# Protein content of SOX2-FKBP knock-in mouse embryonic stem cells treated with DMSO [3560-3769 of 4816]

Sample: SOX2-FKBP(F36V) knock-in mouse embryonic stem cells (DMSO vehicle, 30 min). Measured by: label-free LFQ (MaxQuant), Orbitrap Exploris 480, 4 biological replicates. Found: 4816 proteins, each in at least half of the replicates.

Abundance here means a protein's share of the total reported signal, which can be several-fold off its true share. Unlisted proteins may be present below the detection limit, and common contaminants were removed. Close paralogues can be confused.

| rank | gene | accession | description | share (ppm) | seen in |
| --- | --- | --- | --- | --- | --- |
| 3560 | Dync1li2 | Q6PDL0 | Cytoplasmic dynein 1 light intermediate chain 2 | 24 | 4/4 |
| 3561 | Man1a2 | P39098 | Mannosyl-oligosaccharide 1,2-alpha-mannosidase IB | 24 | 4/4 |
| 3562 | As3mt | Q91WU5 | Arsenite methyltransferase | 24 | 4/4 |
| 3563 | Fnbp1l | Q8K012 | Formin-binding protein 1-like | 24 | 4/4 |
| 3564 | Ints14 | Q8R3P6 | Integrator complex subunit 14 | 24 | 4/4 |
| 3565 | Higd1a | Q9JLR9 | HIG1 domain family member 1A, mitochondrial | 24 | 3/4 |
| 3566 | Gosr1 | O88630 | Golgi SNAP receptor complex member 1 | 24 | 4/4 |
| 3567 | Ngfr | Q9Z0W1 | Tumor necrosis factor receptor superfamily member 16 | 24 | 3/4 |
| 3568 | Pi4kb | Q8BKC8 | Phosphatidylinositol 4-kinase beta | 24 | 4/4 |
| 3569 | Lrrc57 | Q9D1G5 | Leucine-rich repeat-containing protein 57 | 24 | 4/4 |
| 3570 | Rpp38 | Q80UU2 | Ribonuclease P protein subunit p38 | 24 | 4/4 |
| 3571 | Zfp64 | Q99KE8 | Zinc finger protein 64 | 24 | 4/4 |
| 3572 | Ogfod3 | Q9D136 | 2-oxoglutarate and iron-dependent oxygenase domain-containing protein 3 | 24 | 4/4 |
| 3573 | Ankrd13a | Q80UP5 | Ankyrin repeat domain-containing protein 13A | 24 | 4/4 |
| 3574 | Lyplal1 | Q3UFF7 | Lysophospholipase-like protein 1 | 24 | 4/4 |
| 3575 | Polr1f | Q78WZ7 | DNA-directed RNA polymerase I subunit RPA43 | 24 | 4/4 |
| 3576 | Aven | Q9D9K3 | Cell death regulator Aven | 24 | 4/4 |
| 3577 | Brd7 | O88665 | Bromodomain-containing protein 7 | 24 | 4/4 |
| 3578 | Znf516 | Q7TSH3 | Zinc finger protein 516 | 24 | 4/4 |
| 3579 | Commd1 | Q8K4M5 | COMM domain-containing protein 1 | 24 | 4/4 |
| 3580 | Nelfcd | Q922L6 | Negative elongation factor D | 24 | 4/4 |
| 3581 | Pip4k2b | Q80XI4 | Phosphatidylinositol 5-phosphate 4-kinase type-2 beta | 24 | 4/4 |
| 3582 | Fbxo3 | Q9DC63 | F-box only protein 3 | 24 | 3/4 |
| 3583 | Wdr62 | Q3U3T8 | WD repeat-containing protein 62 | 24 | 4/4 |
| 3584 | Vkorc1l1 | Q6TEK5 | Vitamin K epoxide reductase complex subunit 1-like protein 1 | 24 | 3/4 |
| 3585 | Pxn | Q8VI36 | Paxillin | 24 | 4/4 |
| 3586 | Dna2 | Q6ZQJ5 | DNA replication ATP-dependent helicase/nuclease DNA2 | 24 | 4/4 |
| 3587 | Arhgap35 | Q91YM2 | Rho GTPase-activating protein 35 | 24 | 4/4 |
| 3588 | Tmem120a | Q8C1E7 | Transmembrane protein 120A | 24 | 4/4 |
| 3589 | Nrm | Q8VC65 | Nurim | 24 | 3/4 |
| 3590 | Abcf3 | Q8K268 | ATP-binding cassette sub-family F member 3 | 24 | 4/4 |
| 3591 | Nme3 | Q9WV85 | Nucleoside diphosphate kinase 3 | 24 | 2/4 |
| 3592 | Ints5 | Q8CHT3 | Integrator complex subunit 5 | 24 | 4/4 |
| 3593 | Nufip1 | Q9QXX8 | FMR1-interacting protein NUFIP1 | 24 | 4/4 |
| 3594 | Tbc1d31 | Q6NXY1 | TBC1 domain family member 31 | 24 | 3/4 |
| 3595 | Rest | Q8VIG1 | RE1-silencing transcription factor | 24 | 4/4 |
| 3596 | Ajuba | Q91XC0 | LIM domain-containing protein ajuba | 24 | 4/4 |
| 3597 | Rnf138 | Q9CQE0 | E3 ubiquitin-protein ligase RNF138 | 24 | 4/4 |
| 3598 | Pigt | Q8BXQ2 | GPI-anchor transamidase component PIGT | 24 | 4/4 |
| 3599 | Tnip1 | Q9WUU8 | TNFAIP3-interacting protein 1 | 24 | 4/4 |
| 3600 | Men1 | O88559 | Menin | 24 | 4/4 |
| 3601 | Smim12 | Q78RX3 | Small integral membrane protein 12 | 24 | 4/4 |
| 3602 | Tfdp1 | Q08639 | Transcription factor Dp-1 | 24 | 3/4 |
| 3603 | Ubxn6 | Q99PL6 | UBX domain-containing protein 6 | 23 | 4/4 |
| 3604 | Slc35f2 | Q7TML3 | Solute carrier family 35 member F2 | 23 | 2/4 |
| 3605 | Brd8 | Q8R3B7 | Bromodomain-containing protein 8 | 23 | 4/4 |
| 3606 | Med1 | Q925J9 | Mediator of RNA polymerase II transcription subunit 1 | 23 | 4/4 |
| 3607 | Chmp6 | P0C0A3 | Charged multivesicular body protein 6 | 23 | 4/4 |
| 3608 | Gins3 | Q9CY94 | DNA replication complex GINS protein PSF3 | 23 | 4/4 |
| 3609 | Vma22 | Q8VE99 | Vacuolar ATPase assembly protein VMA22 | 23 | 4/4 |
| 3610 | Riox2 | Q8CD15 | Ribosomal oxygenase 2 | 23 | 4/4 |
| 3611 | Pcyt1a | P49586 | Choline-phosphate cytidylyltransferase A | 23 | 4/4 |
| 3612 | Crip2 | Q9DCT8 | Cysteine-rich protein 2 | 23 | 4/4 |
| 3613 | Trim2 | Q9ESN6 | Tripartite motif-containing protein 2 | 23 | 4/4 |
| 3614 | Mtmr9 | Q9Z2D0 | Myotubularin-related protein 9 | 23 | 4/4 |
| 3615 | Arfgap3 | Q9D8S3 | ADP-ribosylation factor GTPase-activating protein 3 | 23 | 4/4 |
| 3616 | Csnk1e | Q9JMK2 | Casein kinase I isoform epsilon | 23 | 4/4 |
| 3617 | Mafg | O54790 | Transcription factor MafG | 23 | 4/4 |
| 3618 | Mrpl4 | Q9DCU6 | Large ribosomal subunit protein uL4m | 23 | 3/4 |
| 3619 | Ankle2 | Q6P1H6 | Ankyrin repeat and LEM domain-containing protein 2 | 23 | 4/4 |
| 3620 | Mapk7 | Q9WVS8 | Mitogen-activated protein kinase 7 | 23 | 4/4 |
| 3621 | Mrpl33 | Q9CQP0 | Large ribosomal subunit protein bL33m | 23 | 4/4 |
| 3622 | Cars2 | Q8BYM8 | Probable cysteine--tRNA ligase, mitochondrial | 23 | 4/4 |
| 3623 | Pmf1 | Q9CPV5 | Polyamine-modulated factor 1 | 23 | 4/4 |
| 3624 | Man1b1 | A2AJ15 | Endoplasmic reticulum mannosyl-oligosaccharide 1,2-alpha-mannosidase | 23 | 4/4 |
| 3625 | Rbm42 | Q91V81 | RNA-binding protein 42 | 23 | 4/4 |
| 3626 | Cebpzos | Q8BTE5 | Protein CEBPZOS | 23 | 4/4 |
| 3627 | Anapc5 | Q8BTZ4 | Anaphase-promoting complex subunit 5 | 23 | 4/4 |
| 3628 | Atm | Q62388 | Serine-protein kinase ATM | 23 | 4/4 |
| 3629 | Rbms2 | Q8VC70 | RNA-binding motif, single-stranded-interacting protein 2 | 23 | 4/4 |
| 3630 | Bicral | Q8CHH5 | BRD4-interacting chromatin-remodeling complex-associated protein-like | 23 | 4/4 |
| 3631 | Ctu2 | Q3U308 | Cytoplasmic tRNA 2-thiolation protein 2 | 23 | 4/4 |
| 3632 | Med25 | Q8VCB2 | Mediator of RNA polymerase II transcription subunit 25 | 23 | 4/4 |
| 3633 | Cd38 | P56528 | ADP-ribosyl cyclase/cyclic ADP-ribose hydrolase 1 | 23 | 4/4 |
| 3634 | Cdkn2a | Q64364 | Tumor suppressor ARF | 23 | 3/4 |
| 3635 | Rras | P10833 | Ras-related protein R-Ras | 23 | 4/4 |
| 3636 | Abhd12 | Q99LR1 | Lysophosphatidylserine lipase ABHD12 | 23 | 4/4 |
| 3637 | Stn1 | Q8K2X3 | CST complex subunit STN1 | 23 | 4/4 |
| 3638 | Ep300 | B2RWS6 | Histone acetyltransferase p300 | 23 | 4/4 |
| 3639 | Fbxw11 | Q5SRY7 | F-box/WD repeat-containing protein 11 | 23 | 4/4 |
| 3640 | Pum2 | Q80U58 | Pumilio homolog 2 | 23 | 4/4 |
| 3641 | Taf5l | Q91WQ5 | TAF5-like RNA polymerase II p300/CBP-associated factor-associated factor 65 kDa subunit 5L | 23 | 4/4 |
| 3642 | Prps2 | Q9CS42 | Ribose-phosphate pyrophosphokinase 2 | 23 | 3/4 |
| 3643 | Sipa1l3 | G3X9J0 | Signal-induced proliferation-associated 1-like protein 3 | 23 | 3/4 |
| 3644 | Cfap36 | Q8C6E0 | Cilia- and flagella-associated protein 36 | 23 | 4/4 |
| 3645 | Csk | P41241 | Tyrosine-protein kinase CSK | 23 | 4/4 |
| 3646 | Stx3 | Q64704 | Syntaxin-3 | 23 | 4/4 |
| 3647 | Chek2 | Q9Z265 | Serine/threonine-protein kinase Chk2 | 23 | 4/4 |
| 3648 | Golph3l | Q8R088 | Golgi phosphoprotein 3-like | 23 | 4/4 |
| 3649 | Trmt5 | Q9D0C4 | tRNA (guanine(37)-N(1))-methyltransferase | 23 | 4/4 |
| 3650 | Cyp51a1 | Q8K0C4 | Lanosterol 14-alpha demethylase | 23 | 4/4 |
| 3651 | Tcf20 | Q9EPQ8 | Transcription factor 20 | 23 | 4/4 |
| 3652 | Wdr6 | Q99ME2 | tRNA (34-2'-O)-methyltransferase regulator WDR6 | 23 | 4/4 |
| 3653 | Acad11 | Q80XL6 | Acyl-CoA dehydrogenase family member 11 | 23 | 4/4 |
| 3654 | Wrnip1 | Q91XU0 | ATPase WRNIP1 | 23 | 4/4 |
| 3655 | Steep1 | Q8VDP2 | STING ER exit protein | 23 | 4/4 |
| 3656 | Mtm1 | Q9Z2C5 | Myotubularin | 23 | 4/4 |
| 3657 | Wdr48 | Q8BH57 | WD repeat-containing protein 48 | 23 | 4/4 |
| 3658 | Daxx | O35613 | Death domain-associated protein 6 | 23 | 3/4 |
| 3659 | Ndufb7 | Q9CR61 | NADH dehydrogenase [ubiquinone] 1 beta subcomplex subunit 7 | 23 | 4/4 |
| 3660 | Cbfa2t2 | O70374 | Protein CBFA2T2 | 23 | 4/4 |
| 3661 | Leng8 | Q8CBY3 | Leukocyte receptor cluster member 8 homolog | 23 | 4/4 |
| 3662 | Dpy19l1 | A6X919 | Protein C-mannosyl-transferase DPY19L1 | 23 | 4/4 |
| 3663 | Mrpl45 | Q9D0Q7 | Large ribosomal subunit protein mL45 | 23 | 4/4 |
| 3664 | Gli2 | Q0VGT2 | Zinc finger protein GLI2 | 23 | 4/4 |
| 3665 | Wwc2 | Q6NXJ0 | Protein WWC2 | 22 | 4/4 |
| 3666 | Cox17 | P56394 | Cytochrome c oxidase copper chaperone | 22 | 4/4 |
| 3667 | Naa30 | Q8CES0 | N-alpha-acetyltransferase 30 | 22 | 4/4 |
| 3668 | Gdf3 | Q07104 | Growth/differentiation factor 3 | 22 | 3/4 |
| 3669 | Ank3 | G5E8K5 | Ankyrin-3 | 22 | 4/4 |
| 3670 | Gga3 | Q8BMI3 | ADP-ribosylation factor-binding protein GGA3 | 22 | 4/4 |
| 3671 | Odf2 | A3KGV1 | Outer dense fiber protein 2 | 22 | 4/4 |
| 3672 | Fkbp11 | Q9D1M7 | Peptidyl-prolyl cis-trans isomerase FKBP11 | 22 | 3/4 |
| 3673 | Ska3 | Q8C263 | SKA complex subunit 3 | 22 | 4/4 |
| 3674 | Ptk2 | P34152 | Focal adhesion kinase 1 | 22 | 4/4 |
| 3675 | Gtf2h2 | Q9JIB4 | General transcription factor IIH subunit 2 | 22 | 4/4 |
| 3676 | Emc3 | Q99KI3 | ER membrane protein complex subunit 3 | 22 | 4/4 |
| 3677 | Mccc2 | Q3ULD5 | Methylcrotonoyl-CoA carboxylase beta chain, mitochondrial | 22 | 4/4 |
| 3678 | Trmt1l | A2RSY6 | tRNA (guanine(27)-N(2))-dimethyltransferase | 22 | 3/4 |
| 3679 | Ears2 | Q9CXJ1 | Nondiscriminating glutamyl-tRNA synthetase EARS2, mitochondrial | 22 | 4/4 |
| 3680 | Mtfr1l | Q9CWE0 | Mitochondrial fission regulator 1-like | 22 | 4/4 |
| 3681 | Calb2 | Q08331 | Calretinin | 22 | 4/4 |
| 3682 | Bnip1 | Q6QD59 | Vesicle transport protein SEC20 | 22 | 3/4 |
| 3683 | Ncoa3 | O09000 | Nuclear receptor coactivator 3 | 22 | 4/4 |
| 3684 | Exoc8 | Q6PGF7 | Exocyst complex component 8 | 22 | 4/4 |
| 3685 | L3mbtl2 | P59178 | Lethal(3)malignant brain tumor-like protein 2 | 22 | 4/4 |
| 3686 | Sord | Q64442 | Sorbitol dehydrogenase | 22 | 4/4 |
| 3687 | Wiz | O88286 | Protein Wiz | 22 | 4/4 |
| 3688 | Ccnb2 | P30276 | G2/mitotic-specific cyclin-B2 | 22 | 3/4 |
| 3689 | Vrk3 | Q8K3G5 | Serine/threonine-protein kinase VRK3 | 22 | 4/4 |
| 3690 | Ube2e1 | P52482 | Ubiquitin-conjugating enzyme E2 E1 | 22 | 2/4 |
| 3691 | Ints8 | Q80V86 | Integrator complex subunit 8 | 22 | 4/4 |
| 3692 | Kdm2a | P59997 | Lysine-specific demethylase 2A | 22 | 4/4 |
| 3693 | Znf830 | Q8R1N0 | Zinc finger protein 830 | 22 | 4/4 |
| 3694 | Vps26c | O35075 | Vacuolar protein sorting-associated protein 26C | 22 | 3/4 |
| 3695 | Coro7 | Q9D2V7 | Coronin-7 | 22 | 4/4 |
| 3696 | Snx4 | Q91YJ2 | Sorting nexin-4 | 22 | 4/4 |
| 3697 | Cc2d1a | Q8K1A6 | Coiled-coil and C2 domain-containing protein 1A | 22 | 4/4 |
| 3698 | Sec24a | Q3U2P1 | Protein transport protein Sec24A | 22 | 4/4 |
| 3699 | Csnk1g1/Csnk1g2/Csnk1g3 | Q8BTH8 | Casein kinase I isoform gamma-1 | 22 | 4/4 |
| 3700 | Folr1 | P35846 | Folate receptor alpha | 22 | 4/4 |
| 3701 | Gle1 | Q8R322 | mRNA export factor GLE1 | 22 | 4/4 |
| 3702 | Zfand6 | Q9DCH6 | AN1-type zinc finger protein 6 | 22 | 4/4 |
| 3703 | Pias2 | Q8C5D8 | E3 SUMO-protein ligase PIAS2 | 22 | 4/4 |
| 3704 | Taco1 | Q8K0Z7 | Translational activator of cytochrome c oxidase 1 | 22 | 3/4 |
| 3705 | Necap2 | Q9D1J1 | Adaptin ear-binding coat-associated protein 2 | 22 | 4/4 |
| 3706 | Adar | Q99MU3 | Double-stranded RNA-specific adenosine deaminase | 22 | 4/4 |
| 3707 | Ehhadh | Q9DBM2 | Peroxisomal bifunctional enzyme | 22 | 4/4 |
| 3708 | Abl2 | Q4JIM5 | Tyrosine-protein kinase ABL2 | 22 | 4/4 |
| 3709 | Mrpl49 | Q9CQ40 | Large ribosomal subunit protein mL49 | 22 | 3/4 |
| 3710 | Wdr11 | Q8K1X1 | WD repeat-containing protein 11 | 22 | 4/4 |
| 3711 | Aurkc | O88445 | Aurora kinase C | 22 | 4/4 |
| 3712 | Nedd1 | P33215 | Protein NEDD1 | 22 | 4/4 |
| 3713 | Polr3b | P59470 | DNA-directed RNA polymerase III subunit RPC2 | 22 | 4/4 |
| 3714 | Bcs1l | Q9CZP5 | Mitochondrial chaperone BCS1 | 22 | 4/4 |
| 3715 | Fam107b | Q3TGF2 | Protein FAM107B | 22 | 3/4 |
| 3716 | Tsnax | Q9QZE7 | Translin-associated protein X | 22 | 3/4 |
| 3717 | Gusb | P12265 | Beta-glucuronidase | 21 | 4/4 |
| 3718 | Phf14 | Q9D4H9 | PHD finger protein 14 | 21 | 4/4 |
| 3719 | Mrps17 | Q9CQE3 | Small ribosomal subunit protein uS17m | 21 | 3/4 |
| 3720 | Fkbp15 | Q6P9Q6 | FK506-binding protein 15 | 21 | 4/4 |
| 3721 | Nsrp1 | Q5NCR9 | Nuclear speckle splicing regulatory protein 1 | 21 | 4/4 |
| 3722 | Hdac3 | O88895 | Histone deacetylase 3 | 21 | 4/4 |
| 3723 | Timm29 | Q8BGX2 | Mitochondrial import inner membrane translocase subunit Tim29 | 21 | 3/4 |
| 3724 | Gon4l | Q9DB00 | GON-4-like protein | 21 | 4/4 |
| 3725 | Cep85 | Q8BMK0 | Centrosomal protein of 85 kDa | 21 | 4/4 |
| 3726 | C1d | O35473 | Nuclear nucleic acid-binding protein C1D | 21 | 2/4 |
| 3727 | Aplp2 | Q06335 | Amyloid beta precursor like protein 2 | 21 | 3/4 |
| 3728 | Papss1 | Q60967 | Bifunctional 3'-phosphoadenosine 5'-phosphosulfate synthase 1 | 21 | 4/4 |
| 3729 | Myd88 | P22366 | Myeloid differentiation primary response protein MyD88 | 21 | 4/4 |
| 3730 | Ska2 | Q9CR46 | SKA complex subunit 2 | 21 | 2/4 |
| 3731 | Ppp2r5e | Q61151 | Serine/threonine-protein phosphatase 2A 56 kDa regulatory subunit epsilon isoform | 21 | 3/4 |
| 3732 | Shroom2 | A2ALU4 | Protein Shroom2 | 21 | 4/4 |
| 3733 | Commd4 | Q9CQ02 | COMM domain-containing protein 4 | 21 | 4/4 |
| 3734 | Q5EBG8 | Q5EBG8 | Uncharacterized protein C1orf50 homolog | 21 | 4/4 |
| 3735 | Cpt2 | P52825 | Carnitine O-palmitoyltransferase 2, mitochondrial | 21 | 4/4 |
| 3736 | Acadl | P51174 | Long-chain specific acyl-CoA dehydrogenase, mitochondrial | 21 | 4/4 |
| 3737 | Sec14l1 | A8Y5H7 | SEC14-like protein 1 | 21 | 4/4 |
| 3738 | Babam2 | Q8K3W0 | BRISC and BRCA1-A complex member 2 | 21 | 4/4 |
| 3739 | Ergic2 | Q9CR89 | Endoplasmic reticulum-Golgi intermediate compartment protein 2 | 21 | 4/4 |
| 3740 | Trappc6b | Q9D289 | Trafficking protein particle complex subunit 6B | 21 | 4/4 |
| 3741 | Resf1 | Q5DTW7 | Retroelement silencing factor 1 | 21 | 4/4 |
| 3742 | Cep170 | Q6A065 | Centrosomal protein of 170 kDa | 21 | 4/4 |
| 3743 | Rp2 | Q9EPK2 | Protein XRP2 | 21 | 4/4 |
| 3744 | Gak | Q99KY4 | Cyclin-G-associated kinase | 21 | 4/4 |
| 3745 | Stam2 | O88811 | Signal transducing adapter molecule 2 | 21 | 3/4 |
| 3746 | Kdm5c | P41230 | Lysine-specific demethylase 5C | 21 | 4/4 |
| 3747 | Pgap1 | Q3UUQ7 | GPI inositol-deacylase | 21 | 4/4 |
| 3748 | Mrpl40 | Q9Z2Q5 | Large ribosomal subunit protein mL40 | 21 | 4/4 |
| 3749 | Stau1 | Q9Z108 | Double-stranded RNA-binding protein Staufen homolog 1 | 21 | 4/4 |
| 3750 | Rad18 | Q9QXK2 | E3 ubiquitin-protein ligase RAD18 | 21 | 4/4 |
| 3751 | Chd8 | Q09XV5 | Chromodomain-helicase-DNA-binding protein 8 | 21 | 4/4 |
| 3752 | Slc39a11 | Q8BWY7 | Zinc transporter ZIP11 | 21 | 3/4 |
| 3753 | Gopc | Q8BH60 | Golgi-associated PDZ and coiled-coil motif-containing protein | 21 | 4/4 |
| 3754 | Ppp1r21 | Q3TDD9 | Protein phosphatase 1 regulatory subunit 21 | 21 | 4/4 |
| 3755 | Klc2 | O88448 | Kinesin light chain 2 | 21 | 3/4 |
| 3756 | Dgcr8 | Q9EQM6 | Microprocessor complex subunit DGCR8 | 21 | 4/4 |
| 3757 | Kif3b | Q61771 | Kinesin-like protein KIF3B | 21 | 4/4 |
| 3758 | Bckdk | O55028 | Branched-chain alpha-ketoacid dehydrogenase kinase | 21 | 4/4 |
| 3759 | Rmnd5a | Q80YQ8 | E3 ubiquitin-protein ligase RMND5A | 21 | 4/4 |
| 3760 | Hook3 | Q8BUK6 | Protein Hook homolog 3 | 21 | 4/4 |
| 3761 | Reep4 | Q8K072 | Receptor expression-enhancing protein 4 | 21 | 3/4 |
| 3762 | Ahsa2 | Q8N9S3 | Activator of 90 kDa heat shock protein ATPase homolog 2 | 21 | 4/4 |
| 3763 | Hdhd5 | Q91WM2 | Haloacid dehalogenase-like hydrolase domain-containing 5 | 21 | 4/4 |
| 3764 | Ncaph2 | Q8BSP2 | Condensin-2 complex subunit H2 | 21 | 4/4 |
| 3765 | Slmap | Q3URD3 | Sarcolemmal membrane-associated protein | 21 | 4/4 |
| 3766 | Pcgf2 | P23798 | Polycomb group RING finger protein 2 | 21 | 4/4 |
| 3767 | Mtif2 | Q91YJ5 | Translation initiation factor IF-2, mitochondrial | 20 | 4/4 |
| 3768 | Arid2 | E9Q7E2 | AT-rich interactive domain-containing protein 2 | 20 | 4/4 |
| 3769 | Znrf2 | Q71FD5 | E3 ubiquitin-protein ligase ZNRF2 | 20 | 3/4 |